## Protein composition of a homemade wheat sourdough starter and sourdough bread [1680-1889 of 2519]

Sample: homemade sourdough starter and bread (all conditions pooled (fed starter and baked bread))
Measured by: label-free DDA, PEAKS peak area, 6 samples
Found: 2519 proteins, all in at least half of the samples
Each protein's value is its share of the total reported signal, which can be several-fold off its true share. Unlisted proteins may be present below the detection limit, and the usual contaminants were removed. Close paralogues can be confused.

| Gene | Accession | Protein | Matched species | Share (ppm) | Seen in |
| --- | --- | --- | --- | --- | --- |
| LOC123398418 | A0A8I6XP22 | formate--tetrahydrofolate ligase | Hordeum vulgare | 6.4 | 5/6 |
| LOC123401728 | A0A8I7BBJ7 | DNA damage-inducible protein 1 | Hordeum vulgare | 6.4 | 6/6 |
| CFC21_082069 | A0A3B6NKE4 | Uncharacterized protein | Triticum aestivum | 6.4 | 5/6 |
| CFC21_028682 | A0A0C4BIZ6 | UMP-CMP kinase | Triticum aestivum | 6.4 | 5/6 |
| LOC123443749 | A0A8I6XYU0 | Protein ROOT HAIR DEFECTIVE 3 homolog | Hordeum vulgare | 6.4 | 6/6 |
| G3BP | G4XMW0 | RNA-binding Ras-GAP SH3 binding protein | Triticum aestivum | 6.4 | 4/6 |
| CFC21_105001 | A0A3B6HTU4 | Thioredoxin domain-containing protein | Triticum aestivum | 6.4 | 5/6 |
| CFC21_065947 | A0A3B6KJI3 | Eukaryotic translation initiation factor 3 subunit C | Triticum aestivum | 6.3 | 4/6 |
| CFC21_009164 | A0A3B5Z4N7 | Tr-type G domain-containing protein | Triticum aestivum | 6.3 | 5/6 |
| LOC123188847 | A0A3B6AXS6 | Ribosomal protein L13a | Triticum aestivum | 6.3 | 6/6 |
| LOC123396723 | A0A8I6XSD2 | Aspartyl aminopeptidase | Hordeum vulgare | 6.3 | 6/6 |
| CFC21_054409 | A0A3B6I1I5 | Calreticulin | Triticum aestivum | 6.3 | 6/6 |
| tsk1 | A0A173FEH2 | SKP1-like protein | Triticum aestivum | 6.3 | 4/6 |
| LOC123128958 | A0A3B6NWN7 | S-(hydroxymethyl)glutathione dehydrogenase | Triticum aestivum | 6.3 | 3/6 |
| CFC21_089807 | A0A3B6PTV7 | Transmembrane 9 superfamily member | Triticum aestivum | 6.2 | 6/6 |
| CFC21_057914 | A0A3B6ITJ5 | pyruvate decarboxylase | Triticum aestivum | 6.2 | 4/6 |
| CFC21_108272 | A0A3B6TNH6 | NADP-dependent oxidoreductase domain-containing protein | Triticum aestivum | 6.2 | 6/6 |
| LOC123185346 | A0A3B5XT95 | Uncharacterized protein | Triticum aestivum | 6.2 | 5/6 |
| CFC21_057421 | A0A3B6IXX8 | Coatomer subunit alpha | Triticum aestivum | 6.2 | 4/6 |
| LOC123438246 | F2D540 | Branched-chain-amino-acid aminotransferase | Hordeum vulgare | 6.2 | 6/6 |
| MET17 | P06106 | Homocysteine/cysteine synthase | Saccharomyces cerevisiae | 6.2 | 5/6 |
| HOM6 | P31116 | Homoserine dehydrogenase | Saccharomyces cerevisiae | 6.2 | 4/6 |
| LOC123047756 | A0A3B5XYP7 | Cytochrome b5 heme-binding domain-containing protein | Triticum aestivum | 6.2 | 6/6 |
| CFC21_056430 | A0A3B6ILE0 | Protein kinase domain-containing protein | Triticum aestivum | 6.2 | 6/6 |
| LOC123404728 | A0A8I6YS61 | Coatomer subunit beta' | Hordeum vulgare | 6.1 | 3/6 |
| CAMPLR22A2D_LOCUS5508 | A0A2X0SD55 | dolichyl-diphosphooligosaccharide--protein glycotransferase | Triticum aestivum | 6.1 | 5/6 |
| CFC21_007983 | A0A3B5Z298 | Phosphoglycerate kinase | Triticum aestivum | 6.1 | 5/6 |
| TaMDC1 | Q1XHC6 | Cysteine proteinase inhibitor | Triticum aestivum | 6.1 | 6/6 |
| typA | G2KWJ0 | Large ribosomal subunit assembly factor BipA | Fructilactobacillus sanfranciscensis | 6.1 | 3/6 |
| SCL1 | P21243 | Proteasome subunit alpha type-1 | Saccharomyces cerevisiae | 6.1 | 4/6 |
| LOC123446706 | A0A8I6XRS7 | SHSP domain-containing protein | Hordeum vulgare | 6.1 | 3/6 |
| LOC123060174 | A0A3B6EAQ6 | PH domain-containing protein | Triticum aestivum | 6 | 5/6 |
| CFC21_062166 | A0A3B6JKI7 | SHSP domain-containing protein | Triticum aestivum | 6 | 5/6 |
| AO440_000309 | A0A0W0EFN8 | Elongation factor 3 | Candida glabrata | 6 | 6/6 |
| LOC123147500 | A0A3B6RKF9 | MI domain-containing protein | Triticum aestivum | 6 | 5/6 |
| LOC123399866 | M0XP26 | N-carbamoylputrescine amidase | Hordeum vulgare | 6 | 5/6 |
| CFC21_083444 | A0A3B6NQ90 | glycerophosphodiester phosphodiesterase | Triticum aestivum | 6 | 6/6 |
| LOC123426927 | F2DB00 | Prohibitin | Hordeum vulgare | 6 | 4/6 |
| LOC123425228 | F2D1U7 | UMP-CMP kinase | Hordeum vulgare | 6 | 5/6 |
| LOC123188261 | A0A3B5XUK9 | Co-chaperone protein p23 | Triticum aestivum | 6 | 5/6 |
| OLA1 | P38219 | Obg-like ATPase 1 | Saccharomyces cerevisiae | 6 | 6/6 |
| CFC21_095291 | A0A3B6R7N8 | phosphogluconate dehydrogenase (NADP(+)-dependent decarboxylating) | Triticum aestivum | 5.9 | 5/6 |
| CFC21_025807 | A0A3B6CGK4 | non-specific serine/threonine protein kinase | Triticum aestivum | 5.9 | 6/6 |
| WICANDRAFT_64430 | A0A1E3NYL1 | Large ribosomal subunit protein uL23 N-terminal domain-containing protein | Wickerhamomyces anomalus | 5.9 | 3/6 |
| CFC21_019002 | A0A3B6B4J7 | RRM domain-containing protein | Triticum aestivum | 5.9 | 6/6 |
| CFC21_084155 | A0A3B6NSQ0 | Rab-GAP TBC domain-containing protein | Triticum aestivum | 5.9 | 5/6 |
| CFC21_006617 | A0A3B5YW81 | Cytochrome b5 heme-binding domain-containing protein | Triticum aestivum | 5.9 | 6/6 |
| CFC21_044252 | A0A3B6FWR8 | Uncharacterized protein | Triticum aestivum | 5.9 | 5/6 |
| CFC21_099978 | A0A3B6RM11 | Haloacid dehalogenase-like hydrolase domain-containing protein 3 | Triticum aestivum | 5.9 | 5/6 |
| CFC21_103867 | A0A3B6KSL1 | Coatomer subunit alpha | Triticum aestivum | 5.9 | 3/6 |
| CFC21_096409 | A0A3B6RA66 | H(+)-exporting diphosphatase | Triticum aestivum | 5.8 | 6/6 |
| CFC21_094224 | A0A3B6QMZ5 | Cytosol aminopeptidase domain-containing protein | Triticum aestivum | 5.8 | 5/6 |
| LOC123444643 | A0A8I7BAI2 | Tubulin beta chain | Hordeum vulgare | 5.8 | 3/6 |
| LOC123426901 | A0A8I6WPS2 | Aldose 1-epimerase | Hordeum vulgare | 5.8 | 3/6 |
| TDEL0A04340 | G8ZMC2 | thioredoxin-dependent peroxiredoxin | Torulaspora delbrueckii | 5.8 | 6/6 |
| TDEL0D03420 | G8ZTI2 | coproporphyrinogen oxidase | Torulaspora delbrueckii | 5.8 | 5/6 |
| CFC21_097634 | A0A3B6REC1 | glutamate-1-semialdehyde 2 1-aminomutase | Triticum aestivum | 5.8 | 3/6 |
| TPI1 | A0A9P6WCT1 | Triosephosphate isomerase | Maudiozyma exigua | 5.8 | 6/6 |
| LOC123444822 | F2DS44 | Predicted protein | Hordeum vulgare | 5.8 | 6/6 |
| LOC123166762 | A0A3B6TCZ0 | Enhancer of mRNA-decapping protein 4 WD40 repeat region domain-containing protein | Triticum aestivum | 5.8 | 6/6 |
| CFC21_035542 | A0A3B6EH52 | Beta-adaptin-like protein | Triticum aestivum | 5.8 | 3/6 |
| LOC123428245 | F2CWQ6 | ATP synthase subunit gamma mitochondrial | Hordeum vulgare | 5.7 | 6/6 |
| LOC123425048 | A0A8I6WRY7 | Gamma carbonic anhydrase | Hordeum vulgare | 5.7 | 5/6 |
| LEA5 | A0A024CKY0 | LEA protein | Triticum aestivum | 5.7 | 6/6 |
| VMA1 | A0A9P6WDA7 | V-type proton ATPase catalytic subunit A | Maudiozyma exigua | 5.7 | 3/6 |
| CFC21_041283 | A0A077RSP3 | PITH domain-containing protein | Triticum aestivum | 5.7 | 6/6 |
| CFC21_063713 | A0A3B6JS61 | Coatomer subunit alpha | Triticum aestivum | 5.7 | 4/6 |
| groL | G2KVC8 | Chaperonin GroEL | Fructilactobacillus sanfranciscensis | 5.7 | 4/6 |
| rplK | A0A0R1YI04 | Large ribosomal subunit protein uL11 | Amylolactobacillus amylophilus | 5.7 | 3/6 |
| LOC123448152 | F2CQI5 | Predicted protein | Hordeum vulgare | 5.7 | 6/6 |
| CFC21_034764 | A0A3B6ED63 | Water stress and hypersensitive response domain-containing protein | Triticum aestivum | 5.7 | 6/6 |
| LOC123059798 | A0A3B5Y3D7 | Uncharacterized protein | Triticum aestivum | 5.7 | 5/6 |
| LOC123401610 | A0A8I6YYK6 | Cytosol aminopeptidase domain-containing protein | Hordeum vulgare | 5.7 | 5/6 |
| CFC21_013337 | A0A3B5ZZE7 | Uncharacterized protein | Triticum aestivum | 5.6 | 6/6 |
| CFC21_006530 | A0A3B5YVW4 | Protein TIC110 chloroplastic | Triticum aestivum | 5.6 | 3/6 |
| CFC21_044390 | A0A3B6FX74 | HP domain-containing protein | Triticum aestivum | 5.6 | 4/6 |
| CFC21_051786 | A0A3B6HTI0 | VOC domain-containing protein | Triticum aestivum | 5.6 | 4/6 |
| CFC21_043024 | A0A077RWG8 | Uricase | Triticum aestivum | 5.6 | 6/6 |
| HSP26 | P15992 | Heat shock protein 26 | Saccharomyces cerevisiae | 5.6 | 4/6 |
| AO440_000037 | A0A0W0CD94 | 60S ribosomal protein L38 | Candida glabrata | 5.6 | 4/6 |
| LOC123427791 | A0A8I7B831 | protein-disulfide reductase | Hordeum vulgare | 5.6 | 3/6 |
| EGD2 | P38879 | Nascent polypeptide-associated complex subunit alpha | Saccharomyces cerevisiae | 5.6 | 5/6 |
| LOC123397255 | A0A287QAH0 | Eukaryotic translation initiation factor 3 subunit B | Hordeum vulgare | 5.6 | 6/6 |
| PMA1_2 | A0A9P7B4B8 | Plasma membrane ATPase | Maudiozyma exigua | 5.5 | 4/6 |
| CYC1 | P00044 | Cytochrome c isoform 1 | Saccharomyces cerevisiae | 5.5 | 4/6 |
| LOC123425549 | F2EFV3 | histidine--tRNA ligase | Hordeum vulgare | 5.5 | 6/6 |
| WICANDRAFT_78699 | A0A1E3P3M3 | 40S ribosomal protein S24 | Wickerhamomyces anomalus | 5.5 | 4/6 |
| CFC21_023272 | A0A3B6C5E9 | succinate dehydrogenase | Triticum aestivum | 5.5 | 4/6 |
| LOC123449488 | F2E4I7 | RNA helicase | Hordeum vulgare | 5.5 | 6/6 |
| CFC21_080468 | A0A3B6N0S7 | rRNA N-glycosylase | Triticum aestivum | 5.5 | 3/6 |
| LOC123425415 | A0A8I6X532 | UDP-arabinopyranose mutase | Hordeum vulgare | 5.5 | 6/6 |
| LOC123447318 | A0A8I6YKJ0 | Uncharacterized protein | Hordeum vulgare | 5.5 | 6/6 |
| AO440_001782 | A0A0W0C918 | thioredoxin-dependent peroxiredoxin | Candida glabrata | 5.5 | 6/6 |
| LOC123447499 | A0A8I6XWI5 | NADH dehydrogenase [ubiquinone] iron-sulfur protein 1 mitochondrial | Hordeum vulgare | 5.5 | 4/6 |
| SER33 | P40510 | D-3-phosphoglycerate dehydrogenase 2 | Saccharomyces cerevisiae | 5.5 | 6/6 |
| HIS4 | P00815 | Histidine biosynthesis trifunctional protein | Saccharomyces cerevisiae | 5.5 | 3/6 |
| LOC123404415 | A0A8I6XYT6 | Aspartic proteinase oryzasin-1 | Hordeum vulgare | 5.5 | 4/6 |
| CFC21_009219 | A0A3B5Z581 | Uncharacterized protein | Triticum aestivum | 5.4 | 4/6 |
| CFC21_093362 | A0A3B6QJ74 | Rab-GAP TBC domain-containing protein | Triticum aestivum | 5.4 | 4/6 |
| SES1 | P07284 | Serine--tRNA ligase, cytoplasmic | Saccharomyces cerevisiae | 5.4 | 6/6 |
| LOC123407347 | A0A8I6YT76 | Alpha/beta hydrolase fold-3 domain-containing protein | Hordeum vulgare | 5.4 | 5/6 |
| CFC21_103440 | A0A3B6SGN6 | Uncharacterized protein | Triticum aestivum | 5.4 | 6/6 |
| CFC21_017210 | A0A3B6AYN4 | Uncharacterized protein | Triticum aestivum | 5.3 | 4/6 |
| CFC21_052215 | A0A3B6HRL5 | RNA helicase | Triticum aestivum | 5.3 | 3/6 |
| rpsC | Q88XY0 | Small ribosomal subunit protein uS3 | Lactiplantibacillus plantarum | 5.3 | 3/6 |
| STF1 | P01098 | F(1)-ATPase inhibitor STF1, mitochondrial | Saccharomyces cerevisiae | 5.3 | 3/6 |
| CFC21_023929 | A0A3B6C7Y4 | NADP-dependent oxidoreductase domain-containing protein | Triticum aestivum | 5.3 | 5/6 |
| ATG8e | U3PVX7 | Autophagy-related protein | Triticum aestivum | 5.3 | 5/6 |
| A0A3B6HYE5 | A0A3B6HYE5 | Uncharacterized protein | Triticum aestivum | 5.2 | 4/6 |
| CAMPLR22A2D_LOCUS3755 | A0A1D5UFU5 | ATP-dependent Clp protease proteolytic subunit | Triticum aestivum | 5.2 | 6/6 |
| upp | Q9RE01 | Uracil phosphoribosyltransferase | Lactiplantibacillus plantarum | 5.2 | 3/6 |
| CFC21_066037 | A0A3B6KJU4 | Peptidyl-prolyl cis-trans isomerase | Triticum aestivum | 5.2 | 6/6 |
| CFC21_065459 | A0A3B6KH17 | 4-coumarate--CoA ligase | Triticum aestivum | 5.2 | 5/6 |
| LOC123448890 | A0A8I6XKQ4 | CHCH domain-containing protein | Hordeum vulgare | 5.2 | 5/6 |
| LOC123427956 | A0A8I6WWC5 | Protein CutA chloroplastic | Hordeum vulgare | 5.2 | 5/6 |
| AO440_001569 | A0A0W0EM76 | Large ribosomal subunit protein uL3 | Candida glabrata | 5.2 | 5/6 |
| CFC21_053846 | A0A3B6HY18 | 40S ribosomal protein S25 | Triticum aestivum | 5.2 | 5/6 |
| CFC21_048972 | A0A3B6H256 | CRAL-TRIO domain-containing protein | Triticum aestivum | 5.2 | 6/6 |
| CFC21_102708 | A0A3B6SGB1 | UBX domain-containing protein | Triticum aestivum | 5.1 | 6/6 |
| CFC21_038219 | A0A3B6ESK7 | ATP synthase protein MI25 | Triticum aestivum | 5.1 | 4/6 |
| CFC21_051933 | A0A3B6HSK0 | S1 motif domain-containing protein | Triticum aestivum | 5.1 | 4/6 |
| CFC21_031167 | A0A3B6DI23 | HMG box domain-containing protein | Triticum aestivum | 5.1 | 6/6 |
| rpoA | Q88XW0 | DNA-directed RNA polymerase subunit alpha | Lactiplantibacillus plantarum | 5.1 | 3/6 |
| LOC123443494 | F2DNM2 | Cysteine proteinase inhibitor | Hordeum vulgare | 5.1 | 6/6 |
| GPH1 | A0A9P6VWM6 | Alpha-1 4 glucan phosphorylase | Maudiozyma exigua | 5.1 | 3/6 |
| CFC21_064542 | A0A3B6KDM2 | Uncharacterized protein | Triticum aestivum | 5.1 | 6/6 |
| CFC21_061418 | A0A3B5ZT54 | Low-temperature-induced 65 kDa protein | Triticum aestivum | 5 | 4/6 |
| CFC21_017104 | A0A3B6AYR2 | NADP-dependent oxidoreductase domain-containing protein | Triticum aestivum | 5 | 6/6 |
| LOC123444041 | F2CTM5 | Ribokinase | Hordeum vulgare | 5 | 5/6 |
| CFC21_019279 | A0A3B6B695 | Carboxypeptidase | Triticum aestivum | 5 | 6/6 |
| CFC21_093780 | A0A3B6QKK0 | SHSP domain-containing protein | Triticum aestivum | 5 | 4/6 |
| tpiA | A0A0R1YTU8 | Triosephosphate isomerase | Amylolactobacillus amylophilus | 5 | 4/6 |
| CFC21_064276 | A0A3B6KCP7 | UBC core domain-containing protein | Triticum aestivum | 5 | 6/6 |
| CFC21_015864 | A0A3B6ATW2 | Uncharacterized protein | Triticum aestivum | 5 | 6/6 |
| LOC123448365 | A0A8I6XYU1 | RNA helicase | Hordeum vulgare | 5 | 3/6 |
| CFC21_052026 | A0A3B6HV95 | DUF7906 domain-containing protein | Triticum aestivum | 5 | 6/6 |
| tig | Q88VE1 | Trigger factor | Lactiplantibacillus plantarum | 5 | 3/6 |
| CFC21_050908 | A0A3B6HRD5 | Ubiquitin-fold modifier-conjugating enzyme 1 | Triticum aestivum | 4.9 | 5/6 |
| LOC123053332 | A0A3B6DHH9 | Protein kinase domain-containing protein | Triticum aestivum | 4.9 | 6/6 |
| A0A3B6EM97 | A0A3B6EM97 | WPP domain-containing protein | Triticum aestivum | 4.9 | 3/6 |
| CFC21_015992 | A0A3B6ATR4 | Knottin scorpion toxin-like domain-containing protein | Triticum aestivum | 4.9 | 4/6 |
| CFC21_038776 | A0A077RNY6 | 3-isopropylmalate dehydrogenase | Triticum aestivum | 4.9 | 5/6 |
| LOC123189353 | A0A3B6AZW0 | Mitochondrial phosphate transporter | Triticum aestivum | 4.9 | 6/6 |
| CFC21_052842 | A0A3B6HUM3 | Uncharacterized protein | Triticum aestivum | 4.9 | 4/6 |
| CFC21_006113 | A0A341PIP8 | Uncharacterized protein | Triticum aestivum | 4.9 | 6/6 |
| CFC21_041099 | A0A3B6FP91 | Uncharacterized protein | Triticum aestivum | 4.8 | 6/6 |
| CFC21_099904 | A0A3B6RQT0 | U-box domain-containing protein | Triticum aestivum | 4.8 | 6/6 |
| CFC21_051207 | A0A3B6HN04 | serine--tRNA ligase | Triticum aestivum | 4.8 | 6/6 |
| CFC21_026055 | A0A3B6CHF3 | NADP-dependent oxidoreductase domain-containing protein | Triticum aestivum | 4.8 | 5/6 |
| CFC21_082972 | A0A3B6NLY0 | Glyceraldehyde-3-phosphate dehydrogenase | Triticum aestivum | 4.8 | 3/6 |
| fusA | G2KWJ8 | Elongation factor G | Fructilactobacillus sanfranciscensis | 4.8 | 3/6 |
| CFC21_023613 | A0A3B6C6P1 | Ketoreductase domain-containing protein | Triticum aestivum | 4.8 | 6/6 |
| CFC21_092465 | A0A3B6QDZ0 | Aminopeptidase | Triticum aestivum | 4.8 | 6/6 |
| P47815 | P47815 | Eukaryotic translation initiation factor 1A | Triticum aestivum | 4.8 | 6/6 |
| CFC21_053545 | A0A3B6I116 | Proteasome subunit beta | Triticum aestivum | 4.7 | 6/6 |
| A0A8I6WSK8 | A0A8I6WSK8 | NADH:ubiquinone oxidoreductase 30kDa subunit domain-containing protein | Hordeum vulgare | 4.7 | 6/6 |
| CFC21_038937 | A0A077RP15 | Sucrose-phosphate synthase | Triticum aestivum | 4.7 | 5/6 |
| CFC21_083155 | A0A3B6NPR3 | Cytochrome P450 | Triticum aestivum | 4.7 | 6/6 |
| LOC123443533 | A0A287KUB8 | Uncharacterized protein | Hordeum vulgare | 4.7 | 3/6 |
| LOC123078190 | A0A3B6GRQ4 | Importin N-terminal domain-containing protein | Triticum aestivum | 4.7 | 3/6 |
| CFC21_085059 | A0A3B6NWG8 | protein-serine/threonine phosphatase | Triticum aestivum | 4.7 | 5/6 |
| CFC21_102266 | A0A3B6SHS2 | Enhancer of mRNA-decapping protein 4 WD40 repeat region domain-containing protein | Triticum aestivum | 4.6 | 6/6 |
| LOC123433331 | F2CS48 | Predicted protein | Hordeum vulgare | 4.6 | 5/6 |
| CFC21_022777 | A0A3B6C3F5 | Importin N-terminal domain-containing protein | Triticum aestivum | 4.6 | 4/6 |
| CFC21_062779 | A0A3B6JL41 | Phosphoserine aminotransferase | Triticum aestivum | 4.6 | 3/6 |
| CFC21_084286 | A0A3B6NUA5 | Acetolactate synthase | Triticum aestivum | 4.6 | 4/6 |
| CIT1 | P00890 | Citrate synthase, mitochondrial | Saccharomyces cerevisiae | 4.6 | 6/6 |
| CFC21_082592 | A0A3B6NMB7 | protein-serine/threonine phosphatase | Triticum aestivum | 4.6 | 4/6 |
| rplD | A0A0R1PB57 | Large ribosomal subunit protein uL4 | Companilactobacillus paralimentarius | 4.6 | 4/6 |
| CFC21_043627 | A0A3B6FVD4 | DEK-C domain-containing protein | Triticum aestivum | 4.6 | 5/6 |
| LOC123063153 | A0A3B6ER09 | DEK-C domain-containing protein | Triticum aestivum | 4.6 | 6/6 |
| CFC21_057296 | A0A3B6IR97 | Clathrin heavy chain | Triticum aestivum | 4.6 | 3/6 |
| LOC123448455 | F2E3F5 | Predicted protein | Hordeum vulgare | 4.6 | 4/6 |
| LOC123427483 | A0A8I6WG81 | Mitochondrial dicarboxylate/tricarboxylate transporter DTC | Hordeum vulgare | 4.6 | 6/6 |
| LOC123401036 | A0A8I6YLQ8 | Acetolactate synthase | Hordeum vulgare | 4.6 | 3/6 |
| GPD1 | Q00055 | Glycerol-3-phosphate dehydrogenase [NAD(+)] 1 | Saccharomyces cerevisiae | 4.6 | 5/6 |
| ABP1 | P15891 | Actin-binding protein | Saccharomyces cerevisiae | 4.5 | 3/6 |
| LOC123448030 | A0A8I6XAT7 | Late embryogenesis abundant protein LEA-2 subgroup domain-containing protein | Hordeum vulgare | 4.5 | 4/6 |
| LOC606337 | A0A3B5ZQE8 | Large ribosomal subunit protein uL15/eL18 domain-containing protein | Triticum aestivum | 4.5 | 6/6 |
| RPL16A | P26784 | Large ribosomal subunit protein uL13A | Saccharomyces cerevisiae | 4.5 | 5/6 |
| CFC21_063026 | A0A3B6JPS0 | Phytoene dehydrogenase | Triticum aestivum | 4.5 | 5/6 |
| CFC21_064702 | A0A3B6KE85 | tryptophan--tRNA ligase | Triticum aestivum | 4.5 | 5/6 |
| LOC123428549 | F2DDQ9 | Transportin-1 | Hordeum vulgare | 4.5 | 3/6 |
| CFC21_088045 | A0A3B6PL86 | RRM domain-containing protein | Triticum aestivum | 4.5 | 5/6 |
| CFC21_031328 | A0A3B6DJ53 | SKP1-like protein | Triticum aestivum | 4.5 | 4/6 |
| CFC21_060290 | A0A3B6JCH1 | Germin-like protein | Triticum aestivum | 4.5 | 5/6 |
| CFC21_041683 | A0A3B6FMK1 | Uncharacterized protein | Triticum aestivum | 4.4 | 4/6 |
| CFC21_080343 | A0A3B6N1R2 | Phytocyanin domain-containing protein | Triticum aestivum | 4.4 | 5/6 |
| TDEL0G01830 | G8ZYS5 | 60S ribosomal protein L8 | Torulaspora delbrueckii | 4.4 | 4/6 |
| CFC21_108225 | A0A3B6TND9 | Annexin | Triticum aestivum | 4.4 | 4/6 |
| CFC21_049505 | A0A3B6H0S2 | DEK-C domain-containing protein | Triticum aestivum | 4.4 | 6/6 |
| CFC21_083557 | A0A3B6NRL1 | PCI domain-containing protein | Triticum aestivum | 4.4 | 6/6 |
| CFC21_052992 | A0A3B6HZ31 | Peptidase A1 domain-containing protein | Triticum aestivum | 4.4 | 4/6 |
| CFC21_089091 | A0A3B6PPW7 | Aldehyde dehydrogenase domain-containing protein | Triticum aestivum | 4.4 | 3/6 |
| CFC21_017527 | A0A3B6AZC8 | NADP-dependent oxidoreductase domain-containing protein | Triticum aestivum | 4.4 | 5/6 |
| CFC21_085027 | A0A3B6NVU6 | Aspartate aminotransferase | Triticum aestivum | 4.3 | 5/6 |
| LOC123442992 | A0A8I6WPZ6 | valine--tRNA ligase | Hordeum vulgare | 4.3 | 3/6 |
| CFC21_052242 | A0A3B6HRN7 | Band 7 domain-containing protein | Triticum aestivum | 4.3 | 6/6 |
| LOC123048775 | A0A3B5Y031 | Methionine aminopeptidase | Triticum aestivum | 4.3 | 3/6 |
| LOC123426723 | M0UVQ5 | DNA/RNA-binding protein Alba-like domain-containing protein | Hordeum vulgare | 4.3 | 4/6 |
| LOC123431082 | A0A8I6XR96 | SKP1-like protein | Hordeum vulgare | 4.3 | 4/6 |
| LOC123041214 | A0A3B5XX06 | Proteasome subunit beta | Triticum aestivum | 4.3 | 6/6 |
| CFC21_035328 | A0A3B6EGA8 | Carbamoyl phosphate synthase arginine-specific large chain, chloroplastic | Triticum aestivum | 4.3 | 3/6 |
| CFC21_109064 | A0A3B6TQG1 | Pyruvate dehydrogenase E1 component subunit beta | Triticum aestivum | 4.3 | 5/6 |
| Ltp6 | Q5UNP2 | Non-specific lipid-transfer protein | Hordeum vulgare | 4.3 | 4/6 |
| TDEL0B01950 | G8ZNY0 | Adenylate kinase | Torulaspora delbrueckii | 4.3 | 6/6 |
| CFC21_044743 | A0A077S7C3 | Peroxidase | Triticum aestivum | 4.3 | 6/6 |
| LOC123448641 | F2CZQ3 | Glucose-6-phosphate isomerase | Hordeum vulgare | 4.3 | 5/6 |
| M0UGD2 | M0UGD2 | Phytoene dehydrogenase | Hordeum vulgare | 4.3 | 5/6 |
| CFC21_009918 | A0A3B5ZMT2 | Chymotrypsin inhibitor-2 | Triticum aestivum | 4.3 | 5/6 |